**Gallus gallus Uncharacterized protein (MANF)**

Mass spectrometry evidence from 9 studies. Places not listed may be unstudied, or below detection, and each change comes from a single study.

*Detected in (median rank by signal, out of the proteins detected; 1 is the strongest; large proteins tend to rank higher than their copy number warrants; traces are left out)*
• liver | rank 560 of 5300 (1 study)
• midbrain | rank 950 of 5800 (1 study)
• brain | rank 1000 of 6300 (1 study)
• chondrogenic micromass culture | rank 1000 of 5900 (1 study)
• embryonic fibroblasts | rank 680 of 2300 (1 study)
• DT40 cells | rank 1600 of 5100 (2 studies, 1200 to 2000)

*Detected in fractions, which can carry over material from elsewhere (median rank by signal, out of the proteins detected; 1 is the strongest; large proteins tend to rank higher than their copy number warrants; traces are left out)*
• pectoralis major muscle, sarcoplasmic reticulum | rank 480 of 1700 (1 study)

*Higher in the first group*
• day 15 vs day 1 of chondrogenic culture — chondrogenic micromass cultures from chicken embryonic limb bud chondroprogenitor cells — 2.1x (n=3)
• day 6 vs day 1 of chondrogenic culture — chondrogenic micromass cultures from chicken embryonic limb bud chondroprogenitor cells — 2x (n=3)

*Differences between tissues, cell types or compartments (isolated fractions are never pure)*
• migrasomes (collagen) vs cell body — Gallus gallus embryo cells — 2.8x higher (n=3)
• migrasomes (trypsin) vs cell body — Gallus gallus embryo cells — 2.9x higher (n=2)